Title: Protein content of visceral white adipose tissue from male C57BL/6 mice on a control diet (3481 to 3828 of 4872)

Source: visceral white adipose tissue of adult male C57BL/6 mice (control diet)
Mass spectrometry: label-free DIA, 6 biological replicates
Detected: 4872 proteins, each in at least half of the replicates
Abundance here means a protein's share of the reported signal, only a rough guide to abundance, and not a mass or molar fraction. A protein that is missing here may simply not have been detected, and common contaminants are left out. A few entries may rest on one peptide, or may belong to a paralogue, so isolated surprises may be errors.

Rank	Gene	Protein name	Share (ppm)	Seen in
3481	Ubr2	E3 ubiquitin-protein ligase UBR2	16	5/6
3482	Treml1	Trem-like transcript 1 protein	16	6/6
3483	Cdk14	Cyclin-dependent kinase 14	16	6/6
3484	Emilin1	EMILIN-1	16	6/6
3485	Nfkb1	Nuclear factor NF-kappa-B p105 subunit	16	6/6
3486	Ptpn12	Tyrosine-protein phosphatase non-receptor type 12	16	6/6
3487	Phf5a	PHD finger-like domain-containing protein 5A	16	5/6
3488	Tmem19	Transmembrane protein 19	16	4/6
3489	Lrrn4cl	LRRN4 C-terminal-like protein	16	4/6
3490	Supt5h	Transcription elongation factor SPT5	16	6/6
3491	Lemd2	LEM domain-containing protein 2	16	6/6
3492	Taco1	Translational activator of cytochrome c oxidase 1	16	6/6
3493	Carm1	Histone-arginine methyltransferase CARM1	16	5/6
3494	Kif13a	Kinesin-like protein KIF13A	16	6/6
3495	Cdkn1b	Cyclin-dependent kinase inhibitor 1B	16	6/6
3496	Anxa8	Annexin A8	16	5/6
3497	Afg1l	AFG1-like ATPase	16	6/6
3498	Sat2	Thialysine N-epsilon-acetyltransferase	16	4/6
3499	Strn4	Striatin-4	16	6/6
3500	Cog6	Conserved oligomeric Golgi complex subunit 6	16	6/6
3501	Mast4	Microtubule-associated serine/threonine-protein kinase 4	16	3/6
3502	Casp7	Caspase-7	16	6/6
3503	Lgsn	Lengsin	16	6/6
3504	Arrdc1	Arrestin domain-containing protein 1	16	5/6
3505	Tecpr1	Tectonin beta-propeller repeat-containing protein 1	16	6/6
3506	Parl	Presenilin-associated rhomboid-like protein, mitochondrial	16	5/6
3507	Usp47	Ubiquitin carboxyl-terminal hydrolase 47	16	6/6
3508	Cyp2d26	Cytochrome P450 2D26	16	5/6
3509	Sf3a3	Splicing factor 3A subunit 3	16	6/6
3510	Tspan9	Tetraspanin-9	16	5/6
3511	Mcmbp	Mini-chromosome maintenance complex-binding protein	16	6/6
3512	Mob4	MOB-like protein phocein	16	5/6
3513	Rab12	Ras-related protein Rab-12	16	5/6
3514	Fau	Ubiquitin-like FUBI-ribosomal protein eS30 fusion protein	16	5/6
3515	Pnpla8	Calcium-independent phospholipase A2-gamma	16	6/6
3516	Ugt2b17	UDP-glucuronosyltransferase 2B17	16	3/6
3517	Stx6	Syntaxin-6	15	5/6
3518	Rnf11	RING finger protein 11	15	5/6
3519	Cmtm4	CKLF-like MARVEL transmembrane domain-containing protein 4	15	6/6
3520	Kdf1	Keratinocyte differentiation factor 1	15	6/6
3521	Dhrs3	Short-chain dehydrogenase/reductase 3	15	6/6
3522	Npm3	Nucleoplasmin-3	15	6/6
3523	Afg2a	ATPase family gene 2 protein homolog A	15	6/6
3524	Itpr1	Inositol 1,4,5-trisphosphate-gated calcium channel ITPR1	15	6/6
3525	Rcn2	Reticulocalbin-2	15	6/6
3526	Myo18a	Unconventional myosin-XVIIIa	15	6/6
3527	Ubxn7	UBX domain-containing protein 7	15	6/6
3528	Pcolce	Procollagen C-endopeptidase enhancer 1	15	6/6
3529	Srd5a3	Polyprenal reductase	15	6/6
3530	Plch1	1-phosphatidylinositol 4,5-bisphosphate phosphodiesterase eta-1	15	4/6
3531	Mcat	Malonyl-CoA-acyl carrier protein transacylase, mitochondrial	15	6/6
3532	Smpd4	Sphingomyelin phosphodiesterase 4	15	6/6
3533	Lrp2	Low-density lipoprotein receptor-related protein 2	15	3/6
3534	Nub1	NEDD8 ultimate buster 1	15	6/6
3535	Macf1	Microtubule-actin cross-linking factor 1, isoforms 1/2/3/4	15	6/6
3536	Stk38	Serine/threonine-protein kinase 38	15	6/6
3537	Spon1	Spondin-1	15	4/6
3538	Arfgef1	Brefeldin A-inhibited guanine nucleotide-exchange protein 1	15	6/6
3539	Tom1l2	TOM1-like protein 2	15	6/6
3540	Mrc2	C-type mannose receptor 2	15	5/6
3541	Ndufa1	NADH dehydrogenase [ubiquinone] 1 alpha subcomplex subunit 1	15	4/6
3542	Srpra	Signal recognition particle receptor subunit alpha	15	6/6
3543	Gsk3a	Glycogen synthase kinase-3 alpha	15	6/6
3544	Pdlim3	PDZ and LIM domain protein 3	15	5/6
3545	Cnn2	Calponin-2	15	6/6
3546	Letmd1	LETM1 domain-containing protein 1	15	6/6
3547	Dnajb4	DnaJ homolog subfamily B member 4	15	5/6
3548	Ephb4	Ephrin type-B receptor 4	15	6/6
3549	Qsox2	Sulfhydryl oxidase 2	15	6/6
3550	Npr2	Atrial natriuretic peptide receptor 2	15	5/6
3551	C9orf72	Guanine nucleotide exchange factor C9orf72 homolog	15	5/6
3552	Ndrg3	Protein NDRG3	15	6/6
3553	App	Amyloid-beta precursor protein	15	6/6
3554	Nucks1	Nuclear ubiquitous casein and cyclin-dependent kinase substrate 1	15	3/6
3555	Cd82	CD82 antigen	15	5/6
3556	Bola2	BolA-like protein 2	15	6/6
3557	Gfpt1	Glutamine--fructose-6-phosphate aminotransferase [isomerizing] 1	15	6/6
3558	Rbfox3/Rbfox2/Rbfox1	RNA binding protein fox-1 homolog 3	15	4/6
3559	Bsdc1	BSD domain-containing protein 1	15	5/6
3560	Slc30a7	Zinc transporter 7	15	5/6
3561	Nup214	Nuclear pore complex protein Nup214	15	6/6
3562	Ndufs5	NADH dehydrogenase [ubiquinone] iron-sulfur protein 5	15	6/6
3563	Kif2a	Kinesin-like protein KIF2A	15	6/6
3564	Irf3	Interferon regulatory factor 3	15	6/6
3565	Srgap2	SLIT-ROBO Rho GTPase-activating protein 2	15	6/6
3566	Aplp2	Amyloid beta precursor like protein 2	15	5/6
3567	Txnrd2	Thioredoxin reductase 2, mitochondrial	15	6/6
3568	Plxna1	Plexin-A1	15	6/6
3569	Dhrsx	Polyprenol dehydrogenase	15	6/6
3570	Llgl1	Lethal(2) giant larvae protein homolog 1	15	6/6
3571	Scrib	Protein scribble homolog	15	6/6
3572	Ptprg	Receptor-type tyrosine-protein phosphatase gamma	15	6/6
3573	Pacs2	Phosphofurin acidic cluster sorting protein 2	15	6/6
3574	Ipo8	Importin-8	15	6/6
3575	Atp6v0a2	V-type proton ATPase 116 kDa subunit a 2	15	6/6
3576	Hycc2	Hyccin 2	15	6/6
3577	Aspscr1	Tether containing UBX domain for GLUT4	15	6/6
3578	Eif1	Eukaryotic translation initiation factor 1	15	5/6
3579	Pigt	GPI-anchor transamidase component PIGT	15	6/6
3580	Mat1a	S-adenosylmethionine synthase isoform type-1	15	6/6
3581	Bckdk	Branched-chain alpha-ketoacid dehydrogenase kinase	15	5/6
3582	Srsf5	Serine/arginine-rich splicing factor 5	15	5/6
3583	Nes	Nestin	15	5/6
3584	Rab23	Ras-related protein Rab-23	15	4/6
3585	Comtd1	Catechol O-methyltransferase domain-containing protein 1	15	6/6
3586	Tbl1x	F-box-like/WD repeat-containing protein TBL1X	15	4/6
3587	Pgap1	GPI inositol-deacylase	15	5/6
3588	Mrpl9	Large ribosomal subunit protein bL9m	15	5/6
3589	Mrps24	Small ribosomal subunit protein uS3m	15	6/6
3590	Trmt2a	tRNA (uracil-5-)-methyltransferase homolog A	15	6/6
3591	Sec14l1	SEC14-like protein 1	15	6/6
3592	Slc44a3	Choline transporter-like protein 3	15	4/6
3593	Smc3	Structural maintenance of chromosomes protein 3	15	6/6
3594	Rgl2	Ral guanine nucleotide dissociation stimulator-like 2	15	6/6
3595	Ear2	Eosinophil cationic protein 2	15	6/6
3596	Nop56	Nucleolar protein 56	15	6/6
3597	Tcaf1	TRPM8 channel-associated factor 1	14	5/6
3598	Uevld	Ubiquitin-conjugating enzyme E2 variant 3	14	6/6
3599	Pafah2	Platelet-activating factor acetylhydrolase 2, cytoplasmic	14	5/6
3600	Srrm1	Serine/arginine repetitive matrix protein 1	14	6/6
3601	Trim25	E3 ubiquitin/ISG15 ligase TRIM25	14	6/6
3602	Enpp2	Autotaxin	14	5/6
3603	Tfrc	Transferrin receptor protein 1	14	6/6
3604	Ctdsp1	Carboxy-terminal domain RNA polymerase II polypeptide A small phosphatase 1	14	4/6
3605	Tep1	Telomerase protein component 1	14	6/6
3606	Tmem160	Transmembrane protein 160	14	6/6
3607	Pm20d1	N-fatty-acyl-amino acid synthase/hydrolase PM20D1	14	6/6
3608	Anp32e	Acidic leucine-rich nuclear phosphoprotein 32 family member E	14	5/6
3609	Dnajb2	DnaJ homolog subfamily B member 2	14	6/6
3610	Bicd2	Protein bicaudal D homolog 2	14	6/6
3611	Ssr3	Translocon-associated protein subunit gamma	14	4/6
3612	Mrps28	Small ribosomal subunit protein bS1m	14	5/6
3613	Elac2	Zinc phosphodiesterase ELAC protein 2	14	6/6
3614	Acss1	Acetyl-coenzyme A synthetase 2-like, mitochondrial	14	6/6
3615	Dab2ip	Disabled homolog 2-interacting protein	14	6/6
3616	Dcun1d1	DCN1-like protein 1	14	6/6
3617	Stxbp5	Syntaxin-binding protein 5	14	6/6
3618	Clip2	CAP-Gly domain-containing linker protein 2	14	5/6
3619	Angptl4	Angiopoietin-related protein 4	14	3/6
3620	Tmem263	Transmembrane protein 263	14	5/6
3621	Tsc22d3	TSC22 domain family protein 3	14	3/6
3622	Mcm4	DNA replication licensing factor MCM4	14	4/6
3623	Abcf3	ATP-binding cassette sub-family F member 3	14	6/6
3624	Nfkb2	Nuclear factor NF-kappa-B p100 subunit	14	6/6
3625	Rptor	Regulatory-associated protein of mTOR	14	5/6
3626	Gabarapl2	Gamma-aminobutyric acid receptor-associated protein-like 2	14	6/6
3627	Atxn2	Ataxin-2	14	6/6
3628	Zc2hc1a	Zinc finger C2HC domain-containing protein 1A	14	5/6
3629	Supt16h	FACT complex subunit SPT16	14	5/6
3630	Them6	Protein THEM6	14	6/6
3631	Tor1b	Torsin-1B	14	6/6
3632	Coq8a	Atypical kinase COQ8A, mitochondrial	14	6/6
3633	Thoc3	THO complex subunit 3	14	5/6
3634	C2cd2l	Phospholipid transfer protein C2CD2L	14	6/6
3635	Kras	GTPase KRas	14	5/6
3636	Ppp4r3a	Serine/threonine-protein phosphatase 4 regulatory subunit 3A	14	6/6
3637	Cyp4f14	Leukotriene-B4 omega-hydroxylase 3	14	6/6
3638	L2hgdh	L-2-hydroxyglutarate dehydrogenase, mitochondrial	14	5/6
3639	Ube2j1	Ubiquitin-conjugating enzyme E2 J1	14	6/6
3640	Agap3	Arf-GAP with GTPase, ANK repeat and PH domain-containing protein 3	14	6/6
3641	Myd88	Myeloid differentiation primary response protein MyD88	14	6/6
3642	Tbrg4	FAST kinase domain-containing protein 4	14	4/6
3643	Tsc22d4	TSC22 domain family protein 4	14	4/6
3644	Abhd10	Palmitoyl-protein thioesterase ABHD10, mitochondrial	14	5/6
3645	Fam98b	Protein FAM98B	14	6/6
3646	Dnaaf5	Dynein axonemal assembly factor 5	14	6/6
3647	Arfip2	Arfaptin-2	14	5/6
3648	Jak1	Tyrosine-protein kinase JAK1	14	6/6
3649	Becn1	Beclin-1	14	5/6
3650	Pus1	Pseudouridylate synthase 1 homolog	14	5/6
3651	Usp4	Ubiquitin carboxyl-terminal hydrolase 4	14	6/6
3652	Rmc1	Regulator of MON1-CCZ1 complex	14	6/6
3653	Riok3	Serine/threonine-protein kinase RIO3	14	5/6
3654	Dclk1	Serine/threonine-protein kinase DCLK1	14	6/6
3655	Ripor1	Rho family-interacting cell polarization regulator 1	14	5/6
3656	Tmed8	Protein TMED8	14	5/6
3657	Serpina10	Protein Z-dependent protease inhibitor	14	6/6
3658	Smad1	Mothers against decapentaplegic homolog 1	14	4/6
3659	Rnps1	RNA-binding protein with serine-rich domain 1	14	4/6
3660	Me2	NAD-dependent malic enzyme, mitochondrial	14	6/6
3661	Dis3l2	DIS3-like exonuclease 2	14	6/6
3662	Ada	Adenosine deaminase	14	5/6
3663	Kcmf1	E3 ubiquitin-protein ligase KCMF1	14	3/6
3664	Wdr82	WD repeat-containing protein 82	14	5/6
3665	Rabac1	Prenylated Rab acceptor protein 1	14	4/6
3666	Synj1	Synaptojanin-1	14	5/6
3667	Leo1	RNA polymerase-associated protein LEO1	14	3/6
3668	Tmt1b	Thiol S-methyltransferase TMT1B	14	6/6
3669	Kifap3	Kinesin-associated protein 3	14	6/6
3670	Cidec	Lipid transferase CIDEC	14	6/6
3671	Dars2	Aspartate--tRNA ligase, mitochondrial	14	6/6
3672	Cnn1	Calponin-1	14	5/6
3673	Atg16l1	Autophagy-related protein 16-1	14	6/6
3674	Itfg1	T-cell immunomodulatory protein	14	6/6
3675	Pgam5	Serine/threonine-protein phosphatase PGAM5, mitochondrial	14	6/6
3676	Wwox	WW domain-containing oxidoreductase	14	4/6
3677	Clic5	Chloride intracellular channel protein 5	14	6/6
3678	Lcn5	Epididymal-specific lipocalin-5	14	5/6
3679	Mblac1	Metallo-beta-lactamase domain-containing protein 1	14	6/6
3680	Pds5a	Sister chromatid cohesion protein PDS5 homolog A	14	6/6
3681	Cd248	Endosialin	14	6/6
3682	Nedd1	Protein NEDD1	14	5/6
3683	Eml4	Echinoderm microtubule-associated protein-like 4	14	6/6
3684	Nup188	Nucleoporin NUP188	14	6/6
3685	Unc45a	Protein unc-45 homolog A	14	6/6
3686	Mrpl12	Large ribosomal subunit protein bL12m	14	4/6
3687	Epn2	Epsin-2	14	6/6
3688	Fmc1	Protein FMC1 homolog	14	5/6
3689	Cab39l	Calcium-binding protein 39-like	14	6/6
3690	Lrrc8a	Volume-regulated anion channel subunit LRRC8A	14	6/6
3691	Cd74	H-2 class II histocompatibility antigen gamma chain	14	5/6
3692	Pip4k2c	Phosphatidylinositol 5-phosphate 4-kinase type-2 gamma	14	6/6
3693	Stx5	Syntaxin-5	14	6/6
3694	Magoh	Protein mago nashi homolog	14	5/6
3695	Parp12	Protein mono-ADP-ribosyltransferase PARP12	13	6/6
3696	Tmtc3	Protein O-mannosyl-transferase TMTC3	13	6/6
3697	Dnaja3	DnaJ homolog subfamily A member 3, mitochondrial	13	6/6
3698	Fbxo3	F-box only protein 3	13	6/6
3699	Limd1	LIM domain-containing protein 1	13	6/6
3700	Slk	STE20-like serine/threonine-protein kinase	13	6/6
3701	Ppih	Peptidyl-prolyl cis-trans isomerase H	13	5/6
3702	Ppp2r5c	Serine/threonine-protein phosphatase 2A 56 kDa regulatory subunit gamma isoform	13	6/6
3703	Nadk2	NAD kinase 2, mitochondrial	13	6/6
3704	Arhgef12	Rho guanine nucleotide exchange factor 12	13	6/6
3705	Hnrnpul1	Heterogeneous nuclear ribonucleoprotein U-like protein 1	13	6/6
3706	Dennd4c	DENN domain-containing protein 4C	13	5/6
3707	Stat3	Signal transducer and activator of transcription 3	13	6/6
3708	Stard5	StAR-related lipid transfer protein 5	13	6/6
3709	Fhod1	FH1/FH2 domain-containing protein 1	13	6/6
3710	Lipt2	Octanoyl-[acyl-carrier-protein]:protein N-octanoyltransferase LIPT2, mitochondrial	13	6/6
3711	Ptges2	Prostaglandin E synthase 2	13	6/6
3712	Fam241a	Uncharacterized protein FAM241A	13	6/6
3713	P01654	Ig kappa chain V-III region PC 2880/PC 1229	13	5/6
3714	Pik3c3	Phosphatidylinositol 3-kinase catalytic subunit type 3	13	6/6
3715	Cul7	Cullin-7	13	6/6
3716	Epb42	Protein 4.2	13	5/6
3717	Prpf40a	Pre-mRNA-processing factor 40 homolog A	13	6/6
3718	Ap5m1	AP-5 complex subunit mu-1	13	6/6
3719	Cep170	Centrosomal protein of 170 kDa	13	6/6
3720	Lgalsl	Galectin-related protein	13	5/6
3721	Nf2	Merlin	13	4/6
3722	Gucy1a1	Guanylate cyclase soluble subunit alpha-1	13	6/6
3723	Lgals8	Galectin-8	13	4/6
3724	Tial1	Nucleolysin TIAR	13	6/6
3725	Gramd4	GRAM domain-containing protein 4	13	6/6
3726	Apob	Apolipoprotein B-100	13	6/6
3727	Agps	Alkyldihydroxyacetonephosphate synthase, peroxisomal	13	6/6
3728	Arhgef2	Rho guanine nucleotide exchange factor 2	13	6/6
3729	Mmgt1	ER membrane protein complex subunit 5	13	6/6
3730	Lamtor3	Ragulator complex protein LAMTOR3	13	5/6
3731	Lrrc40	Leucine-rich repeat-containing protein 40	13	6/6
3732	Chm	Rab proteins geranylgeranyltransferase component A 1	13	6/6
3733	Pafah1b3	Platelet-activating factor acetylhydrolase IB subunit alpha1	13	6/6
3734	Vps39	Vam6/Vps39-like protein	13	6/6
3735	Vps13a	Intermembrane lipid transfer protein VPS13A	13	6/6
3736	Kctd10	BTB/POZ domain-containing adapter for CUL3-mediated RhoA degradation protein 3	13	5/6
3737	Txndc15	Thioredoxin domain-containing protein 15	13	5/6
3738	Plxnb2	Plexin-B2	13	6/6
3739	Papln	Papilin	13	4/6
3740	Ckap4	Cytoskeleton-associated protein 4	13	6/6
3741	Prnp	Major prion protein	13	5/6
3742	Kbtbd11	Kelch repeat and BTB domain-containing protein 11	13	6/6
3743	Ppp1r9b	Neurabin-2	13	6/6
3744	Get1	Guided entry of tail-anchored proteins factor 1	13	6/6
3745	Slco2a1	Solute carrier organic anion transporter family member 2A1	13	5/6
3746	Cnnm3	Metal transporter CNNM3	13	6/6
3747	Ctbp2	C-terminal-binding protein 2	13	6/6
3748	Lyrm4	LYR motif-containing protein 4	13	5/6
3749	Lhpp	Phospholysine phosphohistidine inorganic pyrophosphate phosphatase	13	4/6
3750	Glyr1	Cytokine-like nuclear factor N-PAC	13	5/6
3751	Kctd21/Kctd1	BTB/POZ domain-containing protein KCTD21	13	6/6
3752	Dr1	Protein Dr1	13	6/6
3753	B3glct	Beta-1,3-glucosyltransferase	13	6/6
3754	Tmem87a	Transmembrane protein 87A	13	4/6
3755	Cnpy4	Protein canopy homolog 4	13	6/6
3756	Cacna2d1	Voltage-dependent calcium channel subunit alpha-2/delta-1	13	6/6
3757	Sptlc2	Serine palmitoyltransferase 2	13	6/6
3758	Slc2a3	Solute carrier family 2, facilitated glucose transporter member 3	13	4/6
3759	Shc1	SHC-transforming protein 1	13	6/6
3760	Cmtm3	CKLF-like MARVEL transmembrane domain-containing protein 3	13	5/6
3761	Ppt2	Lysosomal thioesterase PPT2	13	5/6
3762	Fig4	Polyphosphoinositide phosphatase	13	6/6
3763	Cyp2d11	Cytochrome P450 2D11	13	5/6
3764	Zfand2b	AN1-type zinc finger protein 2B	13	6/6
3765	Dnajc1	DnaJ homolog subfamily C member 1	13	5/6
3766	Ormdl2	ORM1-like protein 2	13	6/6
3767	Nudt8	Mitochondrial coenzyme A diphosphatase NUDT8	13	5/6
3768	Ankrd13a	Ankyrin repeat domain-containing protein 13A	13	6/6
3769	Btf3	Transcription factor BTF3	13	5/6
3770	Psmg2	Proteasome assembly chaperone 2	13	6/6
3771	Rbm47	RNA-binding protein 47	13	6/6
3772	Ceacam1	Cell adhesion molecule CEACAM1	13	6/6
3773	Acaa1b	3-ketoacyl-CoA thiolase B, peroxisomal	13	6/6
3774	Klc4	Kinesin light chain 4	13	6/6
3775	Trappc2	Trafficking protein particle complex subunit 2	13	5/6
3776	Thumpd3	tRNA (guanine(6)-N(2))-methyltransferase THUMP3	13	4/6
3777	Ikbkb	Inhibitor of nuclear factor kappa-B kinase subunit beta	13	5/6
3778	Tbck	TBC domain-containing protein kinase-like protein	13	5/6
3779	Rpl29	Large ribosomal subunit protein eL29	13	3/6
3780	Ppp1r12c	Protein phosphatase 1 regulatory subunit 12C	13	6/6
3781	Rasa2	Ras GTPase-activating protein 2	13	5/6
3782	Gga3	ADP-ribosylation factor-binding protein GGA3	13	4/6
3783	Kif1b	Kinesin-like protein KIF1B	13	6/6
3784	Atxn3	Ataxin-3	13	4/6
3785	Cul2	Cullin-2	13	6/6
3786	Herc4	Probable E3 ubiquitin-protein ligase HERC4	13	6/6
3787	Prpf6	Pre-mRNA-processing factor 6	13	5/6
3788	Zdhhc5	Palmitoyltransferase ZDHHC5	13	5/6
3789	Agrn	Agrin	13	6/6
3790	Nectin2	Nectin-2	13	6/6
3791	Sik2	Serine/threonine-protein kinase SIK2	13	6/6
3792	Triobp	TRIO and F-actin-binding protein	13	6/6
3793	Tmed2	Transmembrane emp24 domain-containing protein 2	13	5/6
3794	Wdr18	WD repeat-containing protein 18	12	4/6
3795	Ebf1	Transcription factor COE1	12	5/6
3796	Unc93b1	Protein unc-93 homolog B1	12	6/6
3797	Myorg	Myogenesis-regulating glycosidase	12	5/6
3798	Zng1	Zinc-regulated GTPase metalloprotein activator 1	12	4/6
3799	FRRS1	Ferric-chelate reductase 1	12	6/6
3800	Accs	1-aminocyclopropane-1-carboxylate synthase-like protein 1	12	4/6
3801	Myom1	Myomesin-1	12	3/6
3802	Ap1s1	AP-1 complex subunit sigma-1A	12	6/6
3803	Pex39	Peroxisomal biogenesis factor 39	12	3/6
3804	Dhx29	ATP-dependent RNA helicase DHX29	12	6/6
3805	Prrc2a	Protein PRRC2A	12	4/6
3806	Dnm3	Dynamin-3	12	5/6
3807	Thoc6	THO complex subunit 6 homolog	12	4/6
3808	Chuk	Inhibitor of nuclear factor kappa-B kinase subunit alpha	12	6/6
3809	Fkbp7	Peptidyl-prolyl cis-trans isomerase FKBP7	12	6/6
3810	Ggact	Gamma-glutamylaminecyclotransferase	12	6/6
3811	Ranbp3	Ran-binding protein 3	12	5/6
3812	Inf2	Inverted formin-2	12	6/6
3813	Gas1	Growth arrest-specific protein 1	12	6/6
3814	Trip6	Thyroid receptor-interacting protein 6	12	5/6
3815	Nup58	Nucleoporin p58/p45	12	5/6
3816	Prkar2a	cAMP-dependent protein kinase type II-alpha regulatory subunit	12	6/6
3817	Tor1a	Torsin-1A	12	4/6
3818	Rnf7	RING-box protein 2	12	5/6
3819	Ago1	Protein argonaute-1	12	6/6
3820	Raf1	RAF proto-oncogene serine/threonine-protein kinase	12	5/6
3821	Mrps26	Small ribosomal subunit protein mS26	12	4/6
3822	Tsen34	tRNA-splicing endonuclease subunit Sen34	12	6/6
3823	Nck2	Cytoplasmic protein NCK2	12	5/6
3824	Acvr1c	Activin receptor type-1C	12	5/6
3825	Dnajc10	DnaJ homolog subfamily C member 10	12	6/6
3826	Wdr44	WD repeat-containing protein 44	12	6/6
3827	Pdpn	Podoplanin	12	3/6
3828	Lpcat1	Lysophosphatidylcholine acyltransferase 1	12	6/6